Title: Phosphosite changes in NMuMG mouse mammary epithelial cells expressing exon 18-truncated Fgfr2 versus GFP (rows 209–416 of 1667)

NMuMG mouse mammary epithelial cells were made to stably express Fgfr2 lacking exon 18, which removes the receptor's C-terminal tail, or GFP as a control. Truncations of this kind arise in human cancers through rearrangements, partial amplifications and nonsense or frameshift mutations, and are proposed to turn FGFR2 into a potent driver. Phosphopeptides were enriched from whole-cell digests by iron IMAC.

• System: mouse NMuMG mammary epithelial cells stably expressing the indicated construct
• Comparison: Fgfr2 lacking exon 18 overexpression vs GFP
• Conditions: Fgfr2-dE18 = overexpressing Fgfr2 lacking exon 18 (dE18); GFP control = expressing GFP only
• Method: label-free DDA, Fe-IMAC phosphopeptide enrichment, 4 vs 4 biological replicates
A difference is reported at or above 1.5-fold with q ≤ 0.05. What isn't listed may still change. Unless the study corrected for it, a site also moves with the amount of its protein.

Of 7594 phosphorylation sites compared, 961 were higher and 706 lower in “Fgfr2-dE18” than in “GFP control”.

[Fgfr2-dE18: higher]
Ubr4 S362 [A2AN08]: 4.2-fold, q=0.007; Shroom4 S1050 [Q1W617]: 4.1-fold, q=0.003; Hmga2 S44 [P52927]: 4.1-fold, q=6e-05; Nes S1541 [Q6P5H2]: 4-fold, q=0.007; Sh3pxd2b S672 [A2AAY5]: 4-fold, q=0.0004; Blnk S319 [Q9QUN3]: 4-fold, q=0.002; Nes S963 [Q6P5H2]: 4-fold, q=4e-05; Ppp1r12a S507 [Q9DBR7]: 4-fold, q=0.0005; Ptpn12 S448 [P35831]: 4-fold, q=0.0007; Sh3pxd2a S1047 [O89032]: 3.9-fold, q=0.003; Casp3 S26 [P70677]: 3.9-fold, q=0.02; Ptk2 S910 [P34152]: 3.9-fold, q=9e-05; Palld S901 [Q9ET54]: 3.9-fold, q=0.005; Svil T811 [Q8K4L3]: 3.8-fold, q=0.0004; Tmcc3 S216 [Q8R310]: 3.8-fold, q=5e-05; Eif3b S111 [Q8JZQ9]: 3.8-fold, q=8e-05; Rab7a S72 [P51150]: 3.8-fold, q=0.0006; Supt6h T1718 [Q62383]: 3.7-fold, q=0.02; Flna S1533 [Q8BTM8]: 3.7-fold, q=0.002.
Pcdh19 S983 [Q80TF3]: 3.7-fold, q=0.0004; Arhgef7 S236 [Q9ES28]: 3.7-fold, q=7e-05; Sh3kbp1 S631 [Q8R550]: 3.7-fold, q=0.0002; Bin1 S304 [O08539]: 3.7-fold, q=0.02; Sh3pxd2b S291 [A2AAY5]: 3.6-fold, q=0.0001; Frmd4a S590 [Q8BIE6]: 3.6-fold, q=0.0004; Eif4b S422 [Q8BGD9]: 3.6-fold, q=0.0006; Zfp36l2 S127 [P23949]: 3.6-fold, q=0.001; Nes S1837 [Q6P5H2]: 3.6-fold, q=3e-05; Uaca S280 [Q8CGB3]: 3.6-fold, q=0.003; Atxn2 S702 [O70305]: 3.6-fold, q=0.04; Arhgap35 S1150 [Q91YM2]: 3.6-fold, q=0.0007; Cep170 S1407 [Q6A065]: 3.5-fold, q=0.0008; Eif4b S207 [Q8BGD9]: 3.5-fold, q=0.006; Ackr3 S350 [P56485]: 3.5-fold, q=0.002; Ldlrap1 S14 [Q8C142]: 3.5-fold, q=0.0003; Nes S688 [Q6P5H2]: 3.5-fold, q=0.0003; Nes S169 [Q6P5H2]: 3.4-fold, q=9e-05; Fosl1 S16 [P48755]: 3.4-fold, q=0.0006.
Peak1 S1239 [Q69Z38]: 3.4-fold, q=0.0001; Cd80 S290 [Q00609]: 3.4-fold, q=0.03; Sh3pxd2b S769 [A2AAY5]: 3.4-fold, q=5e-05; Map2k1 S222 [P31938]: 3.4-fold, q=0.02; Bace1 S498 [P56818]: 3.4-fold, q=0.002; Septin9 T49 [Q80UG5]: 3.3-fold, q=0.001; Rin1 S590 [Q921Q7]: 3.3-fold, q=0.0001; Tmem184b S388 [Q8BG09]: 3.3-fold, q=0.0004; Q3UE31 S362 (Uncharacterized protein KIAA0930 homolog): 3.3-fold, q=0.004; Pstpip1 S318 [P97814]: 3.2-fold, q=0.002; Rps6 S240 [P62754]: 3.2-fold, q=0.001; Peak1 S282 [Q69Z38]: 3.2-fold, q=7e-05; Svil S666 [Q8K4L3]: 3.2-fold, q=0.0002; Eef1g T46 [Q9D8N0]: 3.2-fold, q=0.0001.

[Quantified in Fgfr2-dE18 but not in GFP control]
Krt8 S482 [P11679]: 4/4 replicates; Add2 Y489 [Q9QYB8]: 4/4 replicates; Scrib Y986 [Q80U72]: 4/4 replicates; Sox9 S223 [Q04887]: 4/4 replicates; Rps6ka3 S386 [P18654]: 4/4 replicates; Errfi1 T130 [Q99JZ7]: 4/4 replicates; Sh3d19 S274 [Q91X43]: 4/4 replicates; Zyx S272 [Q62523]: 4/4 replicates; Lpar1 S346 [P61793]: 4/4 replicates; Plcl1 S78 [Q3USB7]: 4/4 replicates; Anxa2 Y188 [P07356]: 4/4 replicates; Znf148 S784 [Q61624]: 4/4 replicates.
Tmem87a S475 [Q8BXN9]: 4/4 replicates; Basp1 S173 [Q91XV3]: 4/4 replicates; Mycbp2 S2943 [Q7TPH6]: 4/4 replicates; Afap1 S284 [Q80YS6]: 4/4 replicates; Errfi1 S460 [Q99JZ7]: 4/4 replicates; Apbb2 S160 [Q9DBR4]: 4/4 replicates; Araf T181 [P04627]: 4/4 replicates; Shroom4 S1010 [Q1W617]: 4/4 replicates; Afdn Y1230 [Q9QZQ1]: 4/4 replicates; Gtse1 S476 [Q8R080]: 4/4 replicates; Zbp1 S384 [Q9QY24]: 4/4 replicates; Cdk13 T871 [Q69ZA1]: 4/4 replicates.
Ttc14 T665 [Q9CSP9]: 4/4 replicates; Ywhaz Y211 [P63101]: 4/4 replicates; Fgfr2 T429 [P21803]: 4/4 replicates; Afdn S1143 [Q9QZQ1]: 4/4 replicates; Triobp Y1974 [Q99KW3]: 4/4 replicates; Steap3 S2 [Q8CI59]: 4/4 replicates; Hmgcs1 S495 [Q8JZK9]: 4/4 replicates; F2r S423 [P30558]: 4/4 replicates; Pja1 S319 [O55176]: 4/4 replicates; Myh9 Y11 [Q8VDD5]: 4/4 replicates; Nup35 T106 [Q8R4R6]: 4/4 replicates; Syn1 S510 [O88935]: 4/4 replicates.
Cbfb Y85 [Q08024]: 4/4 replicates; Slc20a2 Y354 [Q80UP8]: 4/4 replicates; Sh3kbp1 S454 [Q8R550]: 4/4 replicates; Septin9 Y276 [Q80UG5]: 4/4 replicates; Arhgef40 S995 [Q3UPH7]: 4/4 replicates; Atp7a S270 [Q64430]: 4/4 replicates; Rgl1 S520 [Q60695]: 4/4 replicates; Fgfr2 Y588 [P21803]: 4/4 replicates; Twist1 S68 [P26687]: 4/4 replicates; Pabpc1 Y364 [P29341]: 4/4 replicates; Atp5pd Y150 [Q9DCX2]: 4/4 replicates; Arhgef12 S190 [Q8R4H2]: 4/4 replicates.
Hdlbp Y804 [Q8VDJ3]: 4/4 replicates; Mark2 T593 [Q05512]: 4/4 replicates; Abcb1b S669 [P06795]: 4/4 replicates; Cdca7l T153 [Q922M5]: 4/4 replicates.

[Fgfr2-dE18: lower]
Vcl S346 [Q64727]: 2.8-fold, q=0.0007; Ablim1 S752 [Q8K4G5]: 2.7-fold, q=0.0003; Cd2ap S458 [Q9JLQ0]: 2.7-fold, q=0.0008; Filip1l T984 [Q6P6L0]: 2.7-fold, q=0.003; Vcl T604 [Q64727]: 2.7-fold, q=0.005; Acin1 S413 [Q9JIX8]: 2.7-fold, q=0.03; Cavin2 T368 [Q63918]: 2.6-fold, q=0.04; Hnf1b S279 [P27889]: 2.6-fold, q=0.002; Tmpo S167 [Q61029-3]: 2.6-fold, q=0.003; Dcaf11 S75 [Q91VU6]: 2.6-fold, q=0.03; Hells S486 [Q60848]: 2.6-fold, q=0.02; Scel S264 [Q9EQG3]: 2.6-fold, q=0.002; Filip1l S1080 [Q6P6L0]: 2.6-fold, q=0.001; Rb1 T367 [P13405]: 2.6-fold, q=0.0001; Pfkfb2 S496 [P70265]: 2.6-fold, q=8e-05; Luzp1 T680 [Q8R4U7]: 2.6-fold, q=0.008; Ripor2 S62 [Q80U16]: 2.6-fold, q=0.0007; Phldb2 S203 [Q8K1N2]: 2.6-fold, q=0.0003; Actn1 S348 [Q7TPR4]: 2.6-fold, q=0.001; Rb1 Y599 [P13405]: 2.5-fold, q=0.02; Kif20a S881 [P97329]: 2.5-fold, q=0.01; Ect2 S865 [Q07139]: 2.5-fold, q=0.0006.
Dcaf1 S999 [Q80TR8]: 2.5-fold, q=0.003; Nhsl2 S800 [B1AXH1]: 2.5-fold, q=0.001; Slc33a1 S16 [Q99J27]: 2.5-fold, q=0.005; Cd2ap S514 [Q9JLQ0]: 2.5-fold, q=0.0007; Ifih1 S302 [Q8R5F7]: 2.4-fold, q=0.004; Tns3 S690 [Q5SSZ5]: 2.4-fold, q=0.0007; Epb41l5 S348 [Q8BGS1]: 2.4-fold, q=0.003; Irs2 S556 [P81122]: 2.4-fold, q=0.0003; Vcam1 S166 [P29533]: 2.4-fold, q=0.001; Ezh2 T367 [Q61188]: 2.4-fold, q=0.03; Cgn S1163 and/or S1164 [P59242]: 2.4-fold, q=0.01; Filip1l S789 [Q6P6L0]: 2.4-fold, q=0.003; Irs2 T517 [P81122]: 2.4-fold, q=0.001; Afdn S246 [Q9QZQ1]: 2.4-fold, q=0.002; Necap2 S181 [Q9D1J1]: 2.4-fold, q=0.0009; Plcl2 T585 [Q8K394]: 2.4-fold, q=0.0003; Bnip3l S61 [Q9Z2F7]: 2.4-fold, q=0.04; Cenpu S186 [Q8C4M7]: 2.3-fold, q=0.004; Adgrg2 S1002 [Q8CJ12]: 2.3-fold, q=0.008; F11r T286 [O88792]: 2.3-fold, q=0.02; Mki67 S162 [E9PVX6]: 2.3-fold, q=0.03; Epb41l5 S366 [Q8BGS1]: 2.3-fold, q=0.003.
Dcaf11 S73 [Q91VU6]: 2.3-fold, q=0.005; Niban1 S581 [Q3UW53]: 2.3-fold, q=0.009; F11r S288 [O88792]: 2.3-fold, q=0.006; Fam111a S59 [Q9D2L9]: 2.3-fold, q=0.0003; Pcyt1a S331 [P49586]: 2.3-fold, q=0.002; Cobll1 S313 [Q3UMF0]: 2.3-fold, q=0.002; Tns3 T410 [Q5SSZ5]: 2.3-fold, q=0.0001; Lactb2 T279 [Q99KR3]: 2.3-fold, q=0.002.

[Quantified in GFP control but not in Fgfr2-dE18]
Klhdc7a S361 [A2APT9]: 4/4 replicates; Slc4a4 S1034 [O88343]: 4/4 replicates; Fbxo42 T539 and/or S552 [Q6PDJ6]: 4/4 replicates; Shroom3 S439 and/or S443 [Q9QXN0]: 4/4 replicates; Bicc1 S801 [Q99MQ1]: 4/4 replicates; Dnajc5 S12 [P60904]: 4/4 replicates; Hirip3 S396 [Q8BLH7]: 4/4 replicates; Helb T965 [Q6NVF4]: 4/4 replicates; Ubxn2a S143 [Q99KJ0]: 4/4 replicates; Nck1 Y105 [Q99M51]: 4/4 replicates; Q9D8L0 S92 (Uncharacterized protein C11orf52 homolog): 4/4 replicates; Med26 S337 [Q7TN02]: 4/4 replicates; Niban1 S591 [Q3UW53]: 4/4 replicates; Wnk4 S1014 [Q80UE6]: 4/4 replicates; Nhsl3 S109 [A2A7S8]: 4/4 replicates; Thoc1 S560 [Q8R3N6]: 4/4 replicates; Kif21a S1241 [Q9QXL2]: 4/4 replicates; Ajuba S89 [Q91XC0]: 4/4 replicates; Flna S966 [Q8BTM8]: 4/4 replicates; Eps8l2 S204 [Q99K30]: 4/4 replicates; Cobll1 S374 [Q3UMF0]: 4/4 replicates.
Brip1 S128 [Q5SXJ3]: 4/4 replicates; Scel S171 [Q9EQG3]: 4/4 replicates; Irs1 S318 [P35569]: 4/4 replicates; Mme S6 [Q61391]: 4/4 replicates; Ilk S232 [O55222]: 4/4 replicates; Gon4l S347 [Q9DB00]: 4/4 replicates; Fermt2 S666 [Q8CIB5]: 4/4 replicates; Mus81 S95 [Q91ZJ0]: 4/4 replicates; Itgb4 S1451 [A2A863]: 4/4 replicates; Syne2 S4114 [Q6ZWQ0]: 4/4 replicates; Phip S683 [Q8VDD9]: 4/4 replicates; Dop1b S679 [Q3UHQ6]: 4/4 replicates; Cast S730 [P51125]: 4/4 replicates; Irs2 S66 [P81122]: 4/4 replicates; Mtch1 S381 [Q791T5]: 4/4 replicates; Tsc2 S671 [Q61037]: 4/4 replicates; Bcr S1263 [Q6PAJ1]: 4/4 replicates; Ncaph2 S235 and/or S252 [Q8BSP2]: 4/4 replicates; Filip1l S1033 [Q6P6L0]: 4/4 replicates; Slc5a6 S585 [Q5U4D8]: 4/4 replicates; Plekha6 S448 [Q7TQG1]: 4/4 replicates.
Fez2 S202 [Q6TYB5]: 4/4 replicates; Mki67 S1371 [E9PVX6]: 4/4 replicates; Arhgap12 S199 [Q8C0D4]: 4/4 replicates; Bicc1 S681 [Q99MQ1]: 4/4 replicates; Anapc2 S514 [Q8BZQ7]: 4/4 replicates; Amotl2 S167 [Q8K371]: 4/4 replicates; Baz1b S1338 [Q9Z277]: 4/4 replicates; Eif4enif1 T767 [Q9EST3]: 4/4 replicates; Esco2 S41 [Q8CIB9]: 4/4 replicates; Plcl2 S87 [Q8K394]: 4/4 replicates.